## Drosophila melanogaster ND-B12 (Complex I-B12)

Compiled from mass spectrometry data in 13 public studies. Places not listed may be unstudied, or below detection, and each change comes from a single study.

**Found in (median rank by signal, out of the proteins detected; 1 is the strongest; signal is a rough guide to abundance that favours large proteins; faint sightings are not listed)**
  whole body  rank 280 of 4300 (2 studies, 170 to 380)
  flight muscle  rank 300 of 2200 (1 study)
  head  rank 1000 of 5300 (3 studies, 630 to 1100)
  testis  rank 1400 of 5700 (1 study)
  prepupa  rank 1700 of 6900 (1 study)
  midgut  rank 1200 of 2400 (1 study)

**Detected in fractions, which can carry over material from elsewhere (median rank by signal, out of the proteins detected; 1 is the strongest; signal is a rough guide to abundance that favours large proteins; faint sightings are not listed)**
  L2-4 cells, final pellet  rank 360 of 3300 (1 study)
  L2-4 cells, membranes  rank 720 of 3900 (1 study)
  embryo, nucleus  rank 1000 of 3600 (1 study)
  L2-4 cells, soluble nuclear extract  rank 1100 of 3800 (1 study)

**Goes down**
  P. entomophila infection (16 h) vs uninfected — dissected guts of adult female Drosophila melanogaster — 1.6× (n=5)
  salm knockdown vs wild type — indirect flight muscles of adult Drosophila melanogaster — 3.6× (n=2)
  POLγ exonuclease-deficient mtDNA mutator vs tamas wild-type control — whole third instar Drosophila melanogaster larvae — 2.5× (n=4)

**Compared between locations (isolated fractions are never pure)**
  jump muscle vs flight muscle — Drosophila melanogaster — 24× lower (n=2)